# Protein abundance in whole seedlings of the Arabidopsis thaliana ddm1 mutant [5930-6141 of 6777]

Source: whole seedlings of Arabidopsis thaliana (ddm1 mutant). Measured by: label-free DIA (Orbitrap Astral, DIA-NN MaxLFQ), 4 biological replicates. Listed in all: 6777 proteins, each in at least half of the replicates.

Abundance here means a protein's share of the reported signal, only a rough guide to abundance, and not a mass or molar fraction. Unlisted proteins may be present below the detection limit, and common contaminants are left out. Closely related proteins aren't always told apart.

2-(3-amino-3-carboxypropyl)histidine synthase subunit 2 (T16L24.180) [Q9M1A5]: 0.62 ppm; Cysteine proteinase inhibitor 5 (CYS5) [Q41916]: 0.62 ppm; Kinesin-like protein KIN-13A (KIN13A) [Q940B8]: 0.61 ppm; At1g09520/F14J9_18 (At1g09520) [O80535]: 0.61 ppm; Protein CDC73 homolog (CDC73) [Q9LJ87]: 0.61 ppm, detected in 3 of 4; AT3g15480/MJK13_14 (MJK13.14) [Q9LDK1]: 0.61 ppm; Pentatricopeptide repeat-containing protein At1g15480, mitochondrial (At1g15480) [Q9XI21]: 0.6 ppm; At2g21820 (At2g21820) [Q9SJ17]: 0.6 ppm; Putative cytochrome c oxidase subunit 6b-like (At1g32710) [Q9LPJ2]: 0.59 ppm; At1g17620/F11A6_23 (At1g17620) [Q9LNP3]: 0.59 ppm; O-fucosyltransferase 35 (OFUT35) [Q94BY4]: 0.59 ppm, detected in 3 of 4; Cardiomyopathy-associated protein (MPI7.8) [Q9FKN5]: 0.59 ppm; ABC subfamily C protein (DL3950W) [F4JKW8]: 0.59 ppm; Histone acetyltransferase of the MYST family 1 (HAM1) [Q9FLF7]: 0.59 ppm, detected in 2 of 4; 16 kDa phloem protein 1 (PP16-1) [Q9M2T2]: 0.59 ppm; GCN5-related N-acetyltransferase 2, chloroplastic (NSI) [Q7X9V3]: 0.59 ppm; Probable LRR receptor-like serine/threonine-protein kinase At1g53440 (At1g53440) [C0LGG9]: 0.59 ppm, detected in 2 of 4; Lariat debranching enzyme (DBR1) [Q94K01]: 0.59 ppm; Single-stranded nucleic acid binding R3H protein (MUG134) [Q93YN3]: 0.59 ppm.
Translation initiation factor eIF2B subunit delta (At1g48970) [F4I048]: 0.58 ppm; Amino-terminal region of chorein (At3g20720) [Q84R14]: 0.58 ppm; Serine racemase (SR) [Q2PGG3]: 0.58 ppm, detected in 3 of 4; Serine/threonine-protein kinase Nek7 (NEK7) [Q9LHI7]: 0.57 ppm; Phospholipase D gamma 1 (PLDGAMMA1) [Q9T053]: 0.57 ppm; 5'-3' exoribonuclease 4 (XRN4) [Q9FQ04]: 0.57 ppm; F18O14.9 (At1g19370) [Q9LN61]: 0.56 ppm, detected in 2 of 4; Transmembrane protein (At2g29180) [Q9ZW05]: 0.56 ppm, detected in 3 of 4; Mitotic spindle checkpoint protein MAD1 (MAD1) [Q9LTY1]: 0.56 ppm; Bifunctional inhibitor/lipid-transfer protein/seed storage 2S albumin superfamily protein (At1g48750) [Q94AQ3]: 0.55 ppm, detected in 3 of 4; Expansin-B1 (EXPB1) [Q9SKU2]: 0.55 ppm; SIN-like family protein (At5g49530) [Q9FGZ3]: 0.55 ppm, detected in 3 of 4; Peroxisomal ATPase PEX1 (PEX1) [Q9FNP1]: 0.55 ppm, detected in 3 of 4; Probable methyltransferase PMT21 (ERD3) [Q94II3]: 0.55 ppm; F25P12.91 protein (At1g56660) [Q9FXB5]: 0.55 ppm, detected in 3 of 4; Rac-like GTP-binding protein ARAC3 (ARAC3) [Q38912]: 0.55 ppm, detected in 2 of 4; AT1TE09080__longsense__AT1TE09080.1:200:: 0.55 ppm; Nudix hydrolase 2 (NUDT2) [Q94B74]: 0.55 ppm; AT5g16210/T21H19_130 (At5g16210) [Q8VYW7]: 0.55 ppm.
Jacalin-related lectin 9 (JAL9) [F4IB95]: 0.55 ppm; Large ribosomal subunit protein uL2my, C-terminal part (RPL2-C) [Q8VZU4]: 0.54 ppm, detected in 3 of 4; Hypoxanthine phosphoribosyltransferase (HGPT) [Q8L8L7]: 0.54 ppm; E3 ubiquitin-protein ligase listerin (At5g58410) [Q9FGI1]: 0.54 ppm; Cytochrome b561 and DOMON domain-containing protein At3g61750 (At3g61750) [Q9M363]: 0.53 ppm; Probable pectin methylesterase CGR3 (CGR3) [Q0WPN7]: 0.53 ppm; ATP-dependent DNA helicase At3g02060, chloroplastic (At3g02060) [F4JFJ3]: 0.53 ppm; Signal transducer, putative (DUF3550/UPF0682) (At4g40050) [Q94BN1]: 0.53 ppm, detected in 3 of 4; At1g45110 (At1g45110) [Q6NQA0]: 0.53 ppm; At2g41380 (At2g41380) [Q9ZVC3]: 0.53 ppm; Elongator complex protein 2 (ELP2) [F4I1S7]: 0.52 ppm; NOL1/NOP2/sun family protein / antitermination NusB domain-containing protein (TRM4E) [Q8VYC4]: 0.52 ppm; Double-stranded RNA-binding protein 1 (DRB1) [O04492]: 0.52 ppm; Transmembrane protein C9orf5 protein (MYN21.7) [Q93XX1]: 0.52 ppm, detected in 2 of 4; GDSL esterase/lipase At1g74460 (At1g74460) [Q9CA68]: 0.52 ppm, detected in 3 of 4; Triphosphate tunnel metalloenzyme 3 (TTM3) [Q9SIY3]: 0.52 ppm; Replication factor C subunit 1 (RFC1) [Q9C587]: 0.51 ppm; rRNA (cytosine-C(5))-methyltransferase NOP2C (NOP2C) [Q84MA1]: 0.51 ppm; Fasciclin-like arabinogalactan protein 4 (FLA4) [Q9SNC3]: 0.51 ppm.
Probable metal-nicotianamine transporter YSL6 (YSL6) [Q6R3K6]: 0.5 ppm; WPP domain-interacting tail-anchored protein 1 (WIT1) [Q8L7E5]: 0.5 ppm, detected in 3 of 4; Membrane magnesium transporter (At5g03345) [Q2HIM5]: 0.5 ppm; LOW PSII ACCUMULATION-like protein (At4g28740) [F4JM22]: 0.5 ppm, detected in 3 of 4; Histone H3-like centromeric protein CENH3 (CENH3) [Q8RVQ9]: 0.49 ppm, detected in 3 of 4; THO complex subunit 5B (THO5B) [F4K4J0]: 0.49 ppm, detected in 3 of 4; Probable pectinesterase 68 (PME68) [Q8LPF3]: 0.49 ppm, detected in 2 of 4; At5g23590 (MQM1.14) [Q8L7M3]: 0.49 ppm, detected in 3 of 4; Vesicle-associated protein 2-2 (PVA22) [B9DHD7]: 0.49 ppm; S-adenosyl-L-methionine-dependent tRNA 4-demethylwyosine synthase (TYW1) [Q8RXN5]: 0.49 ppm, detected in 3 of 4; 26S proteasome regulatory particle chain RPT6-like protein (At4g27680) [Q9T090]: 0.49 ppm; GTPase LSG1-1 (LSG1-1) [Q9SHS8]: 0.49 ppm; Threonylcarbamoyl-AMP synthase (MUP24.1) [F4K0E6]: 0.48 ppm; At5g60530/muf9_180 (MUF9.16) [Q9FKJ4]: 0.48 ppm, detected in 3 of 4; WD-40 repeat-containing protein MSI5 (MSI5) [Q9SU78]: 0.48 ppm; Glycerol-3-phosphate dehydrogenase [NAD(+)] 2, chloroplastic (GLY1) [Q949Q0]: 0.48 ppm; Ubiquitin-conjugating enzyme E2 30 (UBC30) [Q9FKT3]: 0.48 ppm; Protein EDS1 (EDS1) [Q9SU72]: 0.48 ppm, detected in 2 of 4; Coilin (COIL) [Q8RWK8]: 0.48 ppm, detected in 3 of 4.
Probable glutathione peroxidase 3, mitochondrial (GPX3) [O22850]: 0.48 ppm; Zinc ion binding protein (At2g44580) [F4IU60]: 0.48 ppm, detected in 3 of 4; FG-GAP repeat-containing protein (NERD1) [F4J381]: 0.48 ppm; Protein GET4 (MDC12.19) [Q6GKV1]: 0.47 ppm, detected in 3 of 4; DEAD-box ATP-dependent RNA helicase 32 (RH32) [Q9FFT9]: 0.47 ppm, detected in 2 of 4; AT-hook motif nuclear-localized protein 22 (AHL22) [O22130]: 0.47 ppm, detected in 3 of 4; At3g62330 (T12C14_30) [Q9LZQ7]: 0.47 ppm, detected in 3 of 4; DNA gyrase subunit B, chloroplastic (GYRBC) [Q9SS38]: 0.47 ppm; Alcohol dehydrogenase transcription factor Myb/SANT-like family protein (At3g24490) [Q9LV59]: 0.47 ppm, detected in 3 of 4; E3 ubiquitin-protein ligase JMJ24 (JMJ24) [F4HZD1]: 0.46 ppm, detected in 3 of 4; Electron carrier/iron ion-binding protein (At1g32730) [Q9LPJ1]: 0.46 ppm, detected in 3 of 4; Transducin/WD40 repeat-like superfamily protein (At4g21520) [Q8H1R6]: 0.46 ppm, detected in 3 of 4; Leucine-rich repeat protein 1 (LRR1) [Q9FPJ5]: 0.46 ppm, detected in 3 of 4; Small nuclear ribonucleoprotein E (PCP) [Q9ZV45]: 0.46 ppm, detected in 3 of 4; SKP1-like protein 21 (ASK21) [Q8LF97]: 0.46 ppm, detected in 2 of 4; Histidine-containing phosphotransfer protein 3 (AHP3) [Q9SAZ5]: 0.46 ppm, detected in 3 of 4; Peptidyl serine alpha-galactosyltransferase (SERGT1) [Q8VYF9]: 0.46 ppm, detected in 3 of 4; Myosin heavy chain-like protein (At1g32010) [Q9C6W8]: 0.45 ppm, detected in 3 of 4; At1g51580 (F19C24.19) [Q9C553]: 0.45 ppm.
Protein NRT1/ PTR FAMILY 6.4 (NPF6.4) [Q9LVE0]: 0.45 ppm; Heat shock 70 kDa protein 5 (HSP70-5) [Q9S9N1]: 0.45 ppm, detected in 3 of 4; Lysophospholipid acyltransferase LPEAT1 (LPEAT1) [Q8L7R3]: 0.45 ppm, detected in 3 of 4; Serine carboxypeptidase-like 28 (SCPL28) [Q8S8K6]: 0.45 ppm; Uncharacterized protein At5g39530 (MUL8.23) [Q8GWM5]: 0.44 ppm; Transducin/WD40 repeat-like superfamily protein (At2g37160) [F4IQ10]: 0.44 ppm, detected in 3 of 4; Sucrase/ferredoxin-like family protein (MNF13.5) [A0A1P8BAT6]: 0.44 ppm, detected in 2 of 4; Cellulose synthase A catalytic subunit 6 [UDP-forming] (CESA6) [Q94JQ6]: 0.44 ppm; At1g28540 (At1g28540) [Q9SHP5]: 0.44 ppm; Probable LRR receptor-like serine/threonine-protein kinase IRK (IRK) [Q9LY03]: 0.44 ppm; NAD-dependent protein deacylase SRT2 (SRT2) [Q94AQ6]: 0.44 ppm, detected in 3 of 4; Dynamin (DL4805W) [Q8RWF2]: 0.44 ppm, detected in 3 of 4; At1g10140 (At1g10140) [Q9SY56]: 0.43 ppm, detected in 3 of 4; At2g33600 (CRL2) [O22810]: 0.43 ppm, detected in 2 of 4; At2g42750/F7D19.25 (DJC77) [Q9SJI1]: 0.43 ppm; Nuclear pore complex protein NUP88 (NUP88) [Q9FFK6]: 0.43 ppm, detected in 3 of 4; Probable LRR receptor-like serine/threonine-protein kinase At2g28960 (At2g28960) [C0LGL4]: 0.43 ppm; E3 ubiquitin-protein ligase HAKAI homolog (HAKAI) [Q9LFC0]: 0.43 ppm; Pentatricopeptide repeat-containing protein At4g38150 (At4g38150) [Q9SZL5]: 0.43 ppm.
Carbohydrate-binding-like fold (At5g01260) [Q9LFB0]: 0.42 ppm; UDP-glucose 4-epimerase 2 (UGE2) [Q9T0A7]: 0.42 ppm, detected in 2 of 4; Probable glycerol-3-phosphate acyltransferase 8 (GPAT8) [Q5XF03]: 0.42 ppm; Uncharacterized protein At3g52155, chloroplastic (At3g52155) [Q94BY1]: 0.42 ppm, detected in 3 of 4; At5g49400 (At5g49400) [Q6NMK2]: 0.42 ppm; AT-hook motif nuclear-localized protein 24 (AHL24) [O49662]: 0.42 ppm; Probable aldo-keto reductase 3 (At1g60690) [O22707]: 0.42 ppm; DNA polymerase I A, chloroplastic/mitochondrial (POLIA) [F4I6M1]: 0.42 ppm, detected in 2 of 4; UDP-glycosyltransferase 75C1 (UGT75C1) [Q0WW21]: 0.42 ppm, detected in 2 of 4; Vacuolar protein sorting-associated protein 35C (VPS35C) [A8R7K9]: 0.42 ppm, detected in 2 of 4; Zinc finger CCCH domain-containing protein 19 (NERD) [Q9SIV5]: 0.41 ppm; AT3g03330/T21P5_25 (At3g03330) [Q8L7U0]: 0.41 ppm, detected in 3 of 4; Target of rapamycin complex subunit LST8-1 (LST8-1) [Q9LV27]: 0.41 ppm, detected in 3 of 4; Histone H2B.4 (At2g37470) [Q9ZUS0]: 0.41 ppm, detected in 3 of 4; D-alanine-D-alanine ligase family (At3g08840) [A0A1I9LPE3]: 0.41 ppm, detected in 2 of 4; Phytoene synthase 1, chloroplastic (PSY1) [P37271]: 0.41 ppm, detected in 2 of 4; Polycomb group protein FERTILIZATION-INDEPENDENT ENDOSPERM (FIE) [Q9LT47]: 0.41 ppm; 14-3-3-like protein GF14 omicron (GRF11) [Q9S9Z8]: 0.41 ppm, detected in 3 of 4; Crooked neck protein, putative / cell cycle protein (At5g41770) [F4JZX8]: 0.41 ppm.
Ataxin-3 homolog (At3g54130) [Q9M391]: 0.41 ppm; L-type lectin-domain containing receptor kinase S.1 (LECRKS1) [Q9M9E0]: 0.41 ppm; Protein MULTIPLE CHLOROPLAST DIVISION SITE 1 (MCD1) [Q8GWA7]: 0.41 ppm; At3g19990 (At3g19990) [Q501F4]: 0.41 ppm; HXXXD-type acyl-transferase family protein (MXM12.10) [Q9SD98]: 0.4 ppm, detected in 3 of 4; At5g48370 (At5g48370) [Q9LK77]: 0.4 ppm; Leucine-rich repeat receptor-like serine/threonine/tyrosine-protein kinase SOBIR1 (SOBIR1) [Q9SKB2]: 0.4 ppm, detected in 2 of 4; DDB1- and CUL4-associated factor homolog 1 (DCAF1) [Q9M086]: 0.4 ppm, detected in 2 of 4; SWR1-complex protein 4 (SWC4) [Q8VZL6]: 0.4 ppm, detected in 3 of 4; U3 ribonucleoprotein (Utp) family protein (At4g02400) [F4JHI1]: 0.39 ppm, detected in 3 of 4; Uncharacterized aarF domain-containing protein kinase At1g71810, chloroplastic (At1g71810) [Q94BU1]: 0.39 ppm, detected in 2 of 4; Pentatricopeptide repeat-containing protein At1g10270 (GRP23) [Q9SY69]: 0.39 ppm; Rho GTPase-activating protein 7 (ROPGAP7) [Q8RWQ4]: 0.39 ppm, detected in 3 of 4; At1g80210/F18B13_28 (BRCC36A) [Q8RW94]: 0.39 ppm, detected in 3 of 4; Nucleotide/nucleic acid binding protein (At4g19610) [F4JT92]: 0.39 ppm, detected in 2 of 4; ABSCISIC ACID-INSENSITIVE 5-like protein 2 (DPBF3) [Q9LES3]: 0.39 ppm, detected in 3 of 4; Hydroxyacylglutathione hydrolase 2, mitochondrial (At2g31350) [Q9SID3]: 0.39 ppm; LS1-like protein (At3g51660) [Q8LG92]: 0.39 ppm, detected in 2 of 4; La-related protein 1B (LARP1B) [Q8RWR2]: 0.39 ppm.
At1g76020 (At1g76020) [A0JQ12]: 0.39 ppm; Pathogenesis-related thaumatin superfamily protein (At1g73620) [Q9C9U9]: 0.38 ppm; Peptide methionine sulfoxide reductase B9 (MSRB9) [Q84JT6]: 0.38 ppm; Uncharacterized protein At4g26450 (At4g26450) [P0CB21]: 0.38 ppm, detected in 3 of 4; AT4g00090/F6N15_8 (At4g00090) [Q93ZN5]: 0.38 ppm, detected in 2 of 4; Probable thionin-2.4 (At1g66100) [Q9C8D6]: 0.38 ppm, detected in 3 of 4; Xyloglucan endotransglucosylase/hydrolase protein 15 (XTH15) [Q38911]: 0.37 ppm; Splicing factor Cactin (CTN) [F4I2J8]: 0.37 ppm; Small ribosomal subunit protein uS2y (RPSaB) [Q8H173]: 0.37 ppm; WPP domain-interacting tail-anchored protein 2 (WIT2) [A8MQR0]: 0.37 ppm, detected in 3 of 4; Acyl-CoA-binding domain-containing protein 3 (ACBP3) [Q9STX1]: 0.37 ppm; Transmembrane protein (CC1) [Q9C636]: 0.37 ppm; AT hook motif-containing protein (MXC20.12) [Q9FLX2]: 0.37 ppm; Zinc-finger homeodomain protein 8 (ZHD8) [Q9LXG0]: 0.37 ppm; P-loop containing nucleoside triphosphate hydrolases superfamily protein (At1g50140) [F4I4Y6]: 0.37 ppm; CSL1 (CSL1) [F4HRR0]: 0.37 ppm; Protein PHOTOPERIODIC CONTROL OF HYPOCOTYL 1 (PCH1) [Q84V03]: 0.36 ppm; AAA-type ATPase family protein / ankyrin repeat family protein (At3g24530) [A0A1I9LLV2]: 0.36 ppm, detected in 3 of 4; CO(2)-response secreted protease (CRSP) [Q9LNU1]: 0.36 ppm.
C3HC zinc finger-like protein (MEM1) [F4I045]: 0.36 ppm; Acyl carrier protein 1, chloroplastic (ACP1) [P11829]: 0.36 ppm; Glycine-rich protein 3 (GRP3) [Q9SL15]: 0.36 ppm; Vacuolar protein sorting-associated protein 54, chloroplastic (VPS54) [F4JT76]: 0.36 ppm; NDR1/HIN1-like protein 2 (NHL2) [Q9SRN1]: 0.36 ppm, detected in 2 of 4; CRM-domain containing factor CFM3B, chloroplastic (CFM3B) [F4JVH1]: 0.36 ppm; T7N9.21 (At1g27150) [Q9LFX3]: 0.36 ppm, detected in 2 of 4; Protein PSK SIMULATOR 1 (PSI1) [Q9XID5]: 0.36 ppm; Cullin-3A (CUL3A) [Q9ZVH4]: 0.36 ppm; At2g43110 (At2g43110) [Q8GWB4]: 0.35 ppm, detected in 2 of 4; RNA-directed DNA methylation 4 (RDM4) [Q8GYP3]: 0.35 ppm, detected in 3 of 4; Receptor-like protein 4 (RLP4) [F4HWL3]: 0.35 ppm; Structural maintenance of chromosomes protein 4 (SMC4) [Q9FJL0]: 0.35 ppm, detected in 2 of 4; Mal d 1-associated protein (At2g35900) [Q9SJ60]: 0.35 ppm; Chromatin structure-remodeling complex protein BSH (BSH) [P93045]: 0.34 ppm, detected in 2 of 4; Protein LOW PHOTOSYNTHETIC EFFICIENCY 1, chloroplastic (LPE1) [Q9SNB7]: 0.34 ppm; Metal-dependent protein hydrolase (T1G12.2) [Q9SG17]: 0.34 ppm, detected in 2 of 4; F-box protein SKIP28 (SKIP28) [Q9ZU90]: 0.34 ppm; Large ribosomal subunit protein uL30m (MCO15.9) [Q8L908]: 0.34 ppm.
ADP-glucose pyrophosphorylase family protein (KJC2) [F4IFA4]: 0.34 ppm; Protein PLANT CADMIUM RESISTANCE 2 (PCR2) [Q9LQU4]: 0.34 ppm; E3 ubiquitin-protein ligase KEG (KEG) [Q9FY48]: 0.34 ppm, detected in 3 of 4; PWWP domain-containing protein 2 (PDP2) [Q9SF36]: 0.34 ppm, detected in 3 of 4; 2-oxoglutarate (2OG) and Fe(II)-dependent oxygenase superfamily protein (At3g19000) [Q9LJ66]: 0.33 ppm; E3 ubiquitin-protein ligase RGLG2 (RGLG2) [Q9LY87]: 0.33 ppm; non-specific serine/threonine protein kinase (At3g23310) [Q9LW66]: 0.33 ppm; Sporulation-specific protein (At1g22060) [F4HZS8]: 0.33 ppm, detected in 3 of 4; CRM-domain containing factor CFM2, chloroplastic (CFM2) [Q8L7C2]: 0.32 ppm, detected in 3 of 4; GPN-loop GTPase 3 (GPN3) [Q8W4C1]: 0.32 ppm, detected in 3 of 4; Lysine-specific histone demethylase 1 homolog 1 (LDL1) [Q8VXV7]: 0.32 ppm; Calmodulin-binding transcription activator 5 (CAMTA5) [O23463]: 0.32 ppm; At2g46100 (At2g46100) [Q6ID84]: 0.32 ppm; S-adenosyl-L-methionine-dependent methyltransferases superfamily protein (TRM140A) [O64850]: 0.32 ppm, detected in 3 of 4; 65-kDa microtubule-associated protein 7 (MAP65-7) [Q8L836]: 0.32 ppm; ASI1-immunoprecipitated protein 3 (AIPP3) [Q8RXT5]: 0.32 ppm; NAD(P)H-quinone oxidoreductase subunit T, chloroplastic (ndhT) [Q9SMS0]: 0.32 ppm; MEF2BNB-like protein (At2g39170) [O80964]: 0.32 ppm; O-fucosyltransferase 36 (OFUT36) [Q9FK30]: 0.31 ppm.
Septin and tuftelin-interacting protein 1 homolog 1 (STIPL1) [Q9SHG6]: 0.31 ppm, detected in 2 of 4; GDSL esterase/lipase At5g45670 (At5g45670) [Q9FK75]: 0.31 ppm; Expressed protein (At2g26680) [O48783]: 0.31 ppm.